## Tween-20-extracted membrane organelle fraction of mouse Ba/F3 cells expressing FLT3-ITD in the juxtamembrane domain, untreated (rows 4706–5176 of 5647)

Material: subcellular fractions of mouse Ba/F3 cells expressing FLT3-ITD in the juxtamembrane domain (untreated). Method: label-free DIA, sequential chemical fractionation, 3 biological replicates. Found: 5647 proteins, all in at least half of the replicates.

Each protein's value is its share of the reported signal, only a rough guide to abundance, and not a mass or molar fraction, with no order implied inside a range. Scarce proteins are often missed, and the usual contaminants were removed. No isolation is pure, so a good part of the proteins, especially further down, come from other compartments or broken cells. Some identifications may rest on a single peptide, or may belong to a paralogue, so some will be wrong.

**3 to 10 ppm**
2610301B20Rik; 4933434E20Rik; 5730455P16Rik; 9430015G10Rik; Abca3 (Phospholipid-transporting ATPase ABCA3); Abca7 (ATP-binding cassette sub-family A member 7); Abhd15 (Protein ABHD15); Abt1 (Activator of basal transcription 1); Acbd5 (Acyl-CoA-binding domain-containing protein 5); Actr3b (Actin-related protein 3B); Actr5 (Actin-related protein 5); Adnp2 (Activity-dependent neuroprotector homeobox protein 2); Aen (Apoptosis-enhancing nuclease); Ago1 (Protein argonaute-1); Ahctf1 (Protein ELYS); Akap10 (A-kinase anchor protein 10, mitochondrial); Akap11; Akirin2 (Akirin-2); Akt1s1 (Proline-rich AKT1 substrate 1); Alg13 (UDP-N-acetylglucosamine transferase subunit ALG13); Ankzf1 (tRNA endonuclease ANKZF1); Ap1s2 (AP-1 complex subunit sigma-2); Ap4m1 (AP-4 complex subunit mu-1); Ap5b1 (AP-5 complex subunit beta-1); Araf (Serine/threonine-protein kinase A-Raf); Arhgap11a (Rho GTPase-activating protein 11A).
Arhgap26 (Rho GTPase-activating protein 26); Arhgap5 (Rho GTPase-activating protein 5); Arhgef40 (Rho guanine nucleotide exchange factor 40); Arid1a (AT-rich interactive domain-containing protein 1A); Arid2 (AT-rich interactive domain-containing protein 2); Arl6ip1 (ADP-ribosylation factor-like protein 6-interacting protein 1); Armc9 (LisH domain-containing protein ARMC9); Arnt (Aryl hydrocarbon receptor nuclear translocator); Arrdc1 (Arrestin domain-containing protein 1); Ascc2 (Activating signal cointegrator 1 complex subunit 2); Ascc3 (Activating signal cointegrator 1 complex subunit 3); Atad2 (ATPase family AAA domain-containing protein 2); Atf1 (Cyclic AMP-dependent transcription factor ATF-1); Atf2 (Cyclic AMP-dependent transcription factor ATF-2); Atg101 (Autophagy-related protein 101); Atg5 (Autophagy protein 5); Atm (Serine-protein kinase ATM); Atp1a4 (Sodium/potassium-transporting ATPase subunit alpha-4); Atp7a (Copper-transporting ATPase 1); Atp8a1 (Phospholipid-transporting ATPase IA); Atr (Serine/threonine-protein kinase ATR); Atxn2 (Ataxin-2); Bace1 (Beta-secretase 1); Baiap2 (BAR/IMD domain-containing adapter protein 2); Banp (Protein BANP); Baz1a (Bromodomain adjacent to zinc finger domain protein 1A).
Bbx (HMG box transcription factor BBX); Bclaf3 (BCLAF1 and THRAP3 family member 3); Becn1 (Beclin-1); Birc5 (Baculoviral IAP repeat-containing protein 5); Bloc1s6 (Biogenesis of lysosome-related organelles complex 1 subunit 6); Bmpr2 (Bone morphogenetic protein receptor type-2); Bms1; Bnip2 (BCL2/adenovirus E1B 19 kDa protein-interacting protein 2); Borcs7 (BLOC-1-related complex subunit 7); Borcs8 (BLOC-1-related complex subunit 8); Brca1 (Breast cancer type 1 susceptibility protein homolog); Brd2 (Bromodomain-containing protein 2); Brd7 (Bromodomain-containing protein 7); Bub1 (Mitotic checkpoint serine/threonine-protein kinase BUB1); Bud13 (BUD13 homolog); Ca13 (Carbonic anhydrase 13); Caap1 (Caspase activity and apoptosis inhibitor 1); Calhm2 (Calcium homeostasis modulator protein 2); Ccdc51 (Mitochondrial potassium channel); Ccdc86 (Coiled-coil domain-containing protein 86); Ccdc88a (Girdin); Ccnl1 (Cyclin-L1); Cdc27 (Cell division cycle protein 27 homolog); Cdca2 (Cell division cycle-associated protein 2); Cdk2ap1 (Cyclin-dependent kinase 2-associated protein 1); Cep83 (Centrosomal protein of 83 kDa).
Cfap298 (Cilia- and flagella-associated protein 298); Chd1l (Chromodomain-helicase-DNA-binding protein 1-like); Chd3; Chmp1b2 (Charged multivesicular body protein 1B2); Chmp7 (Charged multivesicular body protein 7); Chpf2; Cic (Protein capicua homolog); Cir1 (Corepressor interacting with RBPJ 1); Cldnd1 (Claudin domain-containing protein 1); Clec12a (C-type lectin domain family 12 member A); Clp1 (Polyribonucleotide 5'-hydroxyl-kinase Clp1); Clstn1 (Calsyntenin-1); Cnot11 (CCR4-NOT transcription complex subunit 11); Cnot4 (CCR4-NOT transcription complex subunit 4); Cnot6l (CCR4-NOT transcription complex subunit 6-like); Cnst (Consortin); Cntnap2 (Contactin-associated protein-like 2); Coa5 (Cytochrome c oxidase assembly factor 5); Cox16 (Cytochrome c oxidase assembly protein COX16 homolog, mitochondrial); Cript (Cysteine-rich PDZ-binding protein); Csl; Cyct (Cytochrome c, testis-specific); Dcaf13 (DDB1- and CUL4-associated factor 13); Dcp1a (mRNA-decapping enzyme 1A); Ddx10 (Probable ATP-dependent RNA helicase DDX10); Ddx54 (ATP-dependent RNA helicase DDX54).
Ddx55 (ATP-dependent RNA helicase DDX55); Dennd4b (DENN domain-containing protein 4B); Dennd6a (Protein DENND6A); Desi1 (Desumoylating isopeptidase 1); Dgat1 (Diacylglycerol O-acyltransferase 1); Dhx35; Dhx37; Dhx8 (ATP-dependent RNA helicase DHX8); Diaph2 (Protein diaphanous homolog 2); Dido1 (Death-inducer obliterator 1); Dmxl1 (DmX-like protein 1); Dnajb14 (DnaJ homolog subfamily B member 14); Dnajb2 (DnaJ homolog subfamily B member 2); Dnajc22 (DnaJ homolog subfamily C member 22); Dock5 (Dedicator of cytokinesis protein 5); Dpy19l1 (Protein C-mannosyl-transferase DPY19L1); Dusp23 (Dual specificity protein phosphatase 23); Dym (Dymeclin); Eaf1 (ELL-associated factor 1); Ears2 (Nondiscriminating glutamyl-tRNA synthetase EARS2, mitochondrial); Ecd (Protein ecdysoneless homolog); Ehbp1l1 (EH domain-binding protein 1-like protein 1); Elmo2 (Engulfment and cell motility protein 2); Eloa (Elongin-A); Ep300 (Histone acetyltransferase p300); Eppk1 (Epiplakin).
Ercc2 (General transcription and DNA repair factor IIH helicase subunit XPD); Ercc4 (DNA repair endonuclease XPF); Erich1; Espl1 (Separin); Ess2 (Splicing factor ESS-2 homolog); Exd2 (Exonuclease 3'-5' domain-containing protein 2); Exoc1 (Exocyst complex component 1); Exoc3 (Exocyst complex component 3); Exoc8 (Exocyst complex component 8); Faap20 (Fanconi anemia core complex-associated protein 20); Fam117b (Protein FAM117B); Fam234a (Protein FAM234A); Fam241a (Uncharacterized protein FAM241A); Fancd2 (Fanconi anemia group D2 protein homolog); Fbxl6 (F-box/LRR-repeat protein 6); Flvcr1 (Choline/ethanolamine transporter FLVCR1); Foxk2 (Forkhead box protein K2); Foxo3 (Forkhead box protein O3); Gabpb1 (GA-binding protein subunit beta-1); Galnt10 (Polypeptide N-acetylgalactosaminyltransferase 10); Gata2 (Endothelial transcription factor GATA-2); Gdap2 (Ganglioside-induced differentiation-associated protein 2); Gemin4; Gfod1 (Glucose-fructose oxidoreductase domain-containing protein 1); Ggt1 (Glutathione hydrolase 1 proenzyme); Ghdc (GH3 domain-containing protein).
Gins3 (DNA replication complex GINS protein PSF3); Glt8d1 (Glycosyltransferase 8 domain-containing protein 1); Gmeb1 (Glucocorticoid modulatory element-binding protein 1); Gmnn (Geminin); Gna15 (Guanine nucleotide-binding protein subunit alpha-15); Gnptg (N-acetylglucosamine-1-phosphotransferase subunit gamma); Gpat3 (Glycerol-3-phosphate acyltransferase 3); Gpatch11 (G patch domain-containing protein 11); Gpatch8 (G patch domain-containing protein 8); Gria3 (Glutamate receptor 3); Gtf2h4 (General transcription factor IIH subunit 4); Gtpbp8 (GTP-binding protein 8); Gtse1 (G2 and S phase-expressed protein 1); H2-T23 (H-2 class I histocompatibility antigen, D-37 alpha chain); Haghl (Hydroxyacylglutathione hydrolase-like protein); Haus1 (HAUS augmin-like complex subunit 1); Haus5 (HAUS augmin-like complex subunit 5); Hdac5 (Histone deacetylase 5); Heatr5a (HEAT repeat-containing protein 5A); Helz2 (3'-5' exoribonuclease HELZ2); Hhex (Hematopoietically-expressed homeobox protein Hhex); Hjurp (Holliday junction recognition protein); Hmg20a (High mobility group protein 20A); Hspb11; Ifngr1 (Interferon gamma receptor 1); Ikzf1 (DNA-binding protein Ikaros).
Ing4 (Inhibitor of growth protein 4); Inpp1 (Inositol polyphosphate 1-phosphatase); Inpp5b (Type II inositol 1,4,5-trisphosphate 5-phosphatase); Ints10 (Integrator complex subunit 10); Ints12 (Integrator complex subunit 12); Ints14 (Integrator complex subunit 14); Ints4 (Integrator complex subunit 4); Ints8 (Integrator complex subunit 8); Ireb2 (Iron-responsive element-binding protein 2); Itih5 (Inter-alpha-trypsin inhibitor heavy chain H5); Jmjd1c (Probable JmjC domain-containing histone demethylation protein 2C); Kcmf1 (E3 ubiquitin-protein ligase KCMF1); Kdm5b (Lysine-specific demethylase 5B); Keap1 (Kelch-like ECH-associated protein 1); Khdc4 (KH homology domain-containing protein 4); Kif1bp; Kif20b (Kinesin-like protein KIF20B); Kif4 (Chromosome-associated kinesin KIF4); Kin (DNA/RNA-binding protein KIN17); Klhl7 (Kelch-like protein 7); Kptn (KICSTOR complex protein kaptin); Lcmt2 (tRNA wybutosine-synthesizing protein 4); Leng8 (Leukocyte receptor cluster member 8 homolog); Lfng (Beta-1,3-N-acetylglucosaminyltransferase lunatic fringe); Lilrb3; Limd1 (LIM domain-containing protein 1).
Lipt2 (Octanoyl-[acyl-carrier-protein]:protein N-octanoyltransferase LIPT2, mitochondrial); Lmbrd2 (G-protein coupled receptor-associated protein LMBRD2); Lpin1 (Phosphatidate phosphatase LPIN1); Lrp5 (Low-density lipoprotein receptor-related protein 5); Lrp6 (Low-density lipoprotein receptor-related protein 6); Lrrc8a (Volume-regulated anion channel subunit LRRC8A); Ltv1 (Protein LTV1 homolog); Lyrm1 (LYR motif-containing protein 1); Maea (E3 ubiquitin-protein transferase MAEA); Mamdc2 (MAM domain-containing protein 2); Map4k1 (Mitogen-activated protein kinase kinase kinase kinase 1); Maz (Myc-associated zinc finger protein); Mblac2 (Acyl-coenzyme A thioesterase MBLAC2); Mbp (Myelin basic protein); Mc5r (Melanocortin receptor 5); Med18 (Mediator of RNA polymerase II transcription subunit 18); Med23 (Mediator of RNA polymerase II transcription subunit 23); Med27 (Mediator of RNA polymerase II transcription subunit 27); Med4 (Mediator of RNA polymerase II transcription subunit 4); Med6 (Mediator of RNA polymerase II transcription subunit 6); Mettl14 (N(6)-adenosine-methyltransferase non-catalytic subunit METTL14); Mettl6 (tRNA N(3)-cytidine methyltransferase METTL6); Mier1 (Mesoderm induction early response protein 1); Milr1 (Allergin-1); Mios (GATOR2 complex protein MIOS); Mkrn1 (E3 ubiquitin-protein ligase makorin-1).
Mllt1; Mnd1 (Meiotic nuclear division protein 1 homolog); Mphosph10 (U3 small nucleolar ribonucleoprotein protein MPP10); Mterf4 (Transcription termination factor 4, mitochondrial); Mtfmt (Methionyl-tRNA formyltransferase, mitochondrial); Mtfr2 (Mitochondrial fission regulator 2); Mthfsl; Mtmr14 (Phosphatidylinositol-3,5-bisphosphate 3-phosphatase MTMR14); Mtmr2 (Phosphatidylinositol-3,5-bisphosphate 3-phosphatase MTMR2); Mtrf1 (Peptide chain release factor 1, mitochondrial); Myadm (Myeloid-associated differentiation marker); Mycbp2 (E3 ubiquitin-protein ligase MYCBP2); Mysm1 (Deubiquitinase MYSM1); N4bp2; Naa30 (N-alpha-acetyltransferase 30); Nab1 (NGFI-A-binding protein 1); Nagk (N-acetyl-D-glucosamine kinase); Naip6 (Baculoviral IAP repeat-containing protein 1f); Napepld (N-acyl-phosphatidylethanolamine-hydrolyzing phospholipase D); Nbr1 (Next to BRCA1 gene 1 protein); Ncapd3 (Condensin-2 complex subunit D3); Ncapg2 (Condensin-2 complex subunit G2); Nckipsd (NCK-interacting protein with SH3 domain); Nfatc1 (Nuclear factor of activated T-cells, cytoplasmic 1); Nfrkb (Nuclear factor related to kappa-B-binding protein); Nkapd1.
Nkrf (NF-kappa-B-repressing factor); Nmnat3 (Nicotinamide/nicotinic acid mononucleotide adenylyltransferase 3); Nol11 (Nucleolar protein 11); Nol7 (U3 small nucleolar RNA-associated protein NOL7); Nol9 (Polynucleotide 5'-hydroxyl-kinase NOL9); Nop14 (Nucleolar protein 14); Nr2c2 (Nuclear receptor subfamily 2 group C member 2); Nrbf2 (Nuclear receptor-binding factor 2); Nsmce4a; Nsun3 (tRNA (cytosine(34)-C(5))-methyltransferase, mitochondrial); Nsun5 (28S rRNA (cytosine-C(5))-methyltransferase); Nudt12 (NAD-capped RNA hydrolase NUDT12); Nudt6 (Nucleoside diphosphate-linked moiety X motif 6); Nup160 (Nuclear pore complex protein Nup160); Nus1 (Dehydrodolichyl diphosphate synthase complex subunit Nus1); Olr1 (Oxidized low-density lipoprotein receptor 1); Orc2 (Origin recognition complex subunit 2); Osbpl2 (Oxysterol-binding protein-related protein 2); Parp16 (Protein mono-ADP-ribosyltransferase PARP16); Pbrm1 (Protein polybromo-1); Pcf11 (Pre-mRNA cleavage complex 2 protein Pcf11); Pex10 (Peroxisome biogenesis factor 10); Pex13 (Peroxisomal membrane protein PEX13); Phc3 (Polyhomeotic-like protein 3); Phf10 (PHD finger protein 10); Pigo (GPI ethanolamine phosphate transferase 3, catalytic subunit).
Pimreg (Protein PIMREG); Pms1; Pno1 (RNA-binding protein PNO1); Polg (DNA polymerase subunit gamma-1); Polr2f (DNA-directed RNA polymerases I, II, and III subunit RPABC2); Polr3c (DNA-directed RNA polymerase III subunit RPC3); Prc1 (Protein regulator of cytokinesis 1); Prcc; Prkaa1 (5'-AMP-activated protein kinase catalytic subunit alpha-1); Prkra (Interferon-inducible double-stranded RNA-dependent protein kinase activator A); Prl7c1 (Prolactin-7C1); Prrc2b (Protein PRRC2B); Psd4 (PH and SEC7 domain-containing protein 4); Ptdss2 (Phosphatidylserine synthase 2); Pttg1 (Securin); Pxk (PX domain-containing protein kinase-like protein); Pycr1 (Pyrroline-5-carboxylate reductase 1, mitochondrial); Qrich1 (Transcriptional regulator QRICH1); Rab43 (Ras-related protein Rab-43); Rabggtb (Geranylgeranyl transferase type-2 subunit beta); Rad51 (DNA repair protein RAD51 homolog 1); Rad51c (DNA repair protein RAD51 homolog 3); Rb1 (Retinoblastoma-associated protein); Rbl1 (Retinoblastoma-like protein 1); Rbm12b2 (RNA-binding protein 12B-B); Rbm45 (RNA-binding protein 45).
Rcl1 (RNA 3'-terminal phosphate cyclase-like protein); Recql (ATP-dependent DNA helicase Q1); Relch (RAB11-binding protein RELCH); Rexo1 (RNA exonuclease 1 homolog); Rexo4 (RNA exonuclease 4); Rgp1 (RAB6A-GEF complex partner protein 2); Rgs14 (Regulator of G-protein signaling 14); Rgs3 (Regulator of G-protein signaling 3); Rhof (Rho-related GTP-binding protein RhoF); Rmc1 (Regulator of MON1-CCZ1 complex); Rnf11 (RING finger protein 11); Rnf149 (E3 ubiquitin-protein ligase RNF149); Rnf25 (E3 ubiquitin-protein ligase RNF25); Rnf4 (E3 ubiquitin-protein ligase RNF4); Rnpc3 (RNA-binding region-containing protein 3); Rogdi (Protein rogdi homolog); Rpap1 (RNA polymerase II-associated protein 1); Rpp25l (Ribonuclease P protein subunit p25-like protein); Rps6kb2 (Ribosomal protein S6 kinase beta-2); Rrp8 (Ribosomal RNA-processing protein 8); Rsbn1 (Lysine-specific demethylase 9); Rsbn1l; Rsf1; Rsrp1 (Arginine/serine-rich protein 1); Rtfdc1; Runx3 (Runt-related transcription factor 3).
Rwdd4 (RWD domain-containing protein 4); S100a1 (Protein S100-A1); Sap30 (Histone deacetylase complex subunit SAP30); Scyl3 (Protein-associating with the carboxyl-terminal domain of ezrin); Selenoo (Protein adenylyltransferase SelO, mitochondrial); Setd3 (Actin-histidine N-methyltransferase); Setdb1 (Histone-lysine N-methyltransferase SETDB1); Shcbp1 (SHC SH2 domain-binding protein 1); Ska3 (SKA complex subunit 3); Skiv2l; Slc15a4 (Solute carrier family 15 member 4); Slc17a5 (Sialin); Slc19a1 (Reduced folate transporter); Slc1a7 (Excitatory amino acid transporter 5); Slc20a1 (Sodium-dependent phosphate transporter 1); Slc36a2 (Proton-coupled amino acid transporter 2); Slc38a10 (Solute carrier family 38 member 10); Slc43a2 (Large neutral amino acids transporter small subunit 4); Slc5a6 (Sodium-dependent multivitamin transporter); Slc9a6 (Sodium/hydrogen exchanger 6); Smarca2 (SWI/SNF-related matrix-associated actin-dependent regulator of chromatin subfamily A member 2); Smarcal1 (SWI/SNF-related matrix-associated actin-dependent regulator of chromatin subfamily A-like protein 1); Smarcd1 (SWI/SNF-related matrix-associated actin-dependent regulator of chromatin subfamily D member 1); Sox6 (Transcription factor SOX-6); Spats2 (Spermatogenesis-associated serine-rich protein 2); Spdl1 (Protein Spindly).
Spen (Msx2-interacting protein); Sphk2 (Sphingosine kinase 2); Spns3 (Protein spinster homolog 3); Spta1 (Spectrin alpha chain, erythrocytic 1); Ss18 (Protein SSXT); Ssr2 (Translocon-associated protein subunit beta); Stag1 (Cohesin subunit SA-1); Stambp (STAM-binding protein); Stard3 (StAR-related lipid transfer protein 3); Stard5 (StAR-related lipid transfer protein 5); Stk16 (Serine/threonine-protein kinase 16); Stk3 (Serine/threonine-protein kinase 3); Stk39 (STE20/SPS1-related proline-alanine-rich protein kinase); Stn1 (CST complex subunit STN1); Stx2 (Syntaxin-2); Suds3 (Sin3 histone deacetylase corepressor complex component SDS3); Sufu (Suppressor of fused homolog); Surf2 (Surfeit locus protein 2); Szt2 (KICSTOR complex protein SZT2); Tab2 (TGF-beta-activated kinase 1 and MAP3K7-binding protein 2); Taf10 (Transcription initiation factor TFIID subunit 10); Taf4; Taf5l (TAF5-like RNA polymerase II p300/CBP-associated factor-associated factor 65 kDa subunit 5L); Taf9 (Transcription initiation factor TFIID subunit 9); Taz; Tbc1d8b (TBC1 domain family member 8B).
Tdp1 (Tyrosyl-DNA phosphodiesterase 1); Tex10 (Testis-expressed protein 10); Tfe3 (Transcription factor E3); Tfeb (Transcription factor EB); Tgfbr1 (TGF-beta receptor type-1); Thap11 (THAP domain-containing protein 11); Them4 (Acyl-coenzyme A thioesterase THEM4); Tjap1 (Tight junction-associated protein 1); Tk2 (Thymidine kinase 2, mitochondrial); Tldc1; Tle1 (Transducin-like enhancer protein 1); Tlk1 (Serine/threonine-protein kinase tousled-like 1); Tm2d2 (TM2 domain-containing protein 2); Tmco6 (Transmembrane and coiled-coil domain-containing protein 6); Tmem129 (E3 ubiquitin-protein ligase TM129); Tmem161a (Transmembrane protein 161A); Tmem164 (Transmembrane protein 164); Tmtc3 (Protein O-mannosyl-transferase TMTC3); Topbp1 (DNA topoisomerase 2-binding protein 1); Traf3ip3 (TRAF3-interacting JNK-activating modulator); Traf6 (TNF receptor-associated factor 6); Trappc13 (Trafficking protein particle complex subunit 13); Trim14 (Tripartite motif-containing protein 14); Trim25 (E3 ubiquitin/ISG15 ligase TRIM25); Trim27 (Zinc finger protein RFP); Trmt2b (tRNA (uracil-5-)-methyltransferase homolog B).
Trrap (Transformation/transcription domain-associated protein); Trub2 (Pseudouridylate synthase TRUB2, mitochondrial); Ttc37; Ttc39c (Tetratricopeptide repeat protein 39C); Ttf1 (Transcription termination factor 1); Ttyh2 (Protein tweety homolog 2); Tubg1 (Tubulin gamma-1 chain); Tut7 (Terminal uridylyltransferase 7); Txlna (Alpha-taxilin); Txndc16 (Thioredoxin domain-containing protein 16); Tyk2 (Non-receptor tyrosine-protein kinase TYK2); Ubxn8 (UBX domain-containing protein 8); Ugcg (Ceramide glucosyltransferase); Unc119 (Protein unc-119 homolog A); Uprt (Uracil phosphoribosyltransferase homolog); Uri1 (Unconventional prefoldin RPB5 interactor); Usp16 (Ubiquitin carboxyl-terminal hydrolase 16); Usp33 (Ubiquitin carboxyl-terminal hydrolase 33); Utp11 (Probable U3 small nucleolar RNA-associated protein 11); Utp20 (Small subunit processome component 20 homolog); Utp6 (U3 small nucleolar RNA-associated protein 6 homolog); Utrn; Vhl (von Hippel-Lindau disease tumor suppressor); Vps13b (Intermembrane lipid transfer protein VPS13B); Vps41 (Vacuolar protein sorting-associated protein 41 homolog); Vps8 (Vacuolar protein sorting-associated protein 8 homolog).
Wbp4 (WW domain-binding protein 4); Wdr37 (WD repeat-containing protein 37); Wdr7 (WD repeat-containing protein 7); Wdr75 (WD repeat-containing protein 75); Wdr76 (WD repeat-containing protein 76); Wdr83 (WD repeat domain-containing protein 83); Wee1 (Wee1-like protein kinase); Wipi1 (WD repeat domain phosphoinositide-interacting protein 1); Wrap53 (Telomerase Cajal body protein 1); Xylt1 (Xylosyltransferase 1); Ybey (Endoribonuclease YbeY); Yipf6 (Protein YIPF6); Yju2 (Splicing factor YJU2); Ythdc2 (3'-5' RNA helicase YTHDC2); Zbtb33 (Transcriptional regulator Kaiso); Zbtb7b (Zinc finger and BTB domain-containing protein 7B); Zcrb1 (Zinc finger CCHC-type and RNA-binding motif-containing protein 1); Zdhhc21 (Palmitoyltransferase ZDHHC21); Zfand2b (AN1-type zinc finger protein 2B); Zfp809 (Zinc finger protein 809); Zgpat (Zinc finger CCCH-type with G patch domain-containing protein); Zmat2 (Zinc finger matrin-type protein 2); Zmym3 (Zinc finger MYM-type protein 3); Zmym4 (Zinc finger MYM-type protein 4); Zmynd8; Znf148 (Zinc finger protein 148).
Znrf1 (E3 ubiquitin-protein ligase ZNRF1); Zwilch (Protein zwilch homolog); Zyg11b (Protein zyg-11 homolog B).